# Krtcap2 (Dolichyl-diphosphooligosaccharide--protein glycosyltransferase subunit KCP2), Mus musculus [Q5RL79]

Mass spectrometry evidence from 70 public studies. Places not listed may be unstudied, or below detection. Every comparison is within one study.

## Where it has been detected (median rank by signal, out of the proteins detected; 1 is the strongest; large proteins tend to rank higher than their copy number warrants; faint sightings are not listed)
- pancreatic islets	#1100 of 8500 (2 studies, 900 to 1300)
- pancreas	#1100 of 4800 (2 studies, 350 to 1800)
- prostate	#1000 of 3100 (2 studies, 870 to 1200)
- primary neurons	#1800 of 9200 (1 study)
- hepatocytes	#2300 of 6600 (3 studies, 710 to 5300)
- liver	#2200 of 5700 (23 studies, middle half 1600 to 3400)
- embryonic fibroblasts	#2500 of 6900 (8 studies, middle half 2100 to 3000)
- dorsal root ganglion	#2900 of 8800 (2 studies, 2700 to 3100)
- cytotoxic T cells	#2700 of 6800 (2 studies, 2600 to 2800)
- Neuro-2a cells	#3300 of 7200 (2 studies, 2000 to 4700)
- bone marrow-derived macrophages	#3100 of 6300 (3 studies, 2200 to 4100)
- neuroblastoma tumor	#3600 of 8200 (2 studies, 3000 to 4200)
- spleen	#3900 of 8600 (2 studies, 1800 to 6100)
- preosteoclasts	#3200 of 5600 (1 study)
- LM3 cells	#3400 of 5800 (1 study)
- activated B cells	#4400 of 7800 (2 studies, 4300 to 4500)
- subcutaneous white adipose tissue	#4100 of 6900 (2 studies, 3800 to 4500)
- spinal cord macrophages	#4600 of 8400 (1 study)
- microglia	#4400 of 7400 (3 studies, 1900 to 4600)
- CD8+ T cells	#4500 of 7100 (3 studies, 3300 to 4600)

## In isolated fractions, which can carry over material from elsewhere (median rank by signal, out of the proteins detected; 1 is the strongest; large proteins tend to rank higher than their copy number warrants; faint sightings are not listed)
- brain microvessels, microvascular fragments	#1400 of 9100 (1 study)

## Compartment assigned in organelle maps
- endoplasmic reticulum and golgi apparatus	E14TG2a cells

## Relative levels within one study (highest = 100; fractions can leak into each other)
- dorsal root ganglion 100, paw skin 52, sciatic nerve 19, dorsal spinal cord 18
- fractions of neural stem cells: whole 100, nucleus 63, cytosol 9
- fractions of 4T1 cells: 2800 g pellet 100, motile vesicles 61, blebbisomes 45, large extracellular vesicles 14

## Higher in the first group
- mouse oocytes and preimplantation embryos; 8-cell embryo vs 4-cell embryo: quantified only in 8-cell (n=3)
- primary B cells from mouse lymph nodes; MYCi361 vs untreated, both activated: 1.5× (n=3)
- CD19+ B cells sorted from lymph nodes of adult C57BL/6 mice; LPS and IL-4 (24 h) vs naive: 1.5× (n=3)
- primary CD4+ T cells from mice transduced with an empty vector; CD3/CD28 activation for 24 h vs non-stimulated, empty vector: 1.9× (n=4)
- primary CD4+ T cells from mice transduced with an empty vector; CD3/CD28 activation for 48 h vs non-stimulated, empty vector: 2.2× (n=4)
- mouse embryonic fibroblasts and early iPSC colonies during reprogramming with Yamanaka factors; CYLD-deficient vs wild-type, day 3 of reprogramming: 7.6× (n=3)
- CD11b-positive microglia isolated from cerebrum of mice; APP NL-G-F knock-in vs wild type, 6 months old: 1.6× (n=3)
- CD11b-positive microglia isolated from cerebrum of mice; APP NL-G-F knock-in vs wild type, 12 months old: 2.3× (n=3)
- primary hepatocytes isolated from liver of adult male C57BL/6NTac mice and 2D-cultured vs liver of adult male C57BL/6NTac mice; 24 h 2D culture of primary hepatocytes vs whole liver: 2.5× (n=8)

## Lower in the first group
- brain of C57BL/6J mice; 4 weeks vs 1 week of age: 1.9× (n=9)
- mouse embryonic fibroblasts and early iPSC colonies during reprogramming with Yamanaka factors; day 3 vs day 0 of reprogramming, wild-type: 8.3× (n=3)

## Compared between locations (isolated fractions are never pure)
- extracellular vesicles from mouse 4T1 breast cancer cells; MoVes vs large EVs: 3.7× higher (n=3)
- Mus musculus; brain capillary fraction vs whole brain lysate: 3.9× higher (n=4)
- Mus musculus; dorsal spinal cord vs dorsal root ganglia: 5.4× lower (n=6)
- mouse neural stem cells; nucleus vs cytosol: 7.1× higher (n=4)

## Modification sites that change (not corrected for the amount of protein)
- T124 phosphorylation (Q5RL79): ULK1/ULK2 double knockout mouse embryonic fibroblasts; HBSS starvation (1 h) vs fed DMEM, in ULK1-re-expressing cells: 2.2× lower (n=5)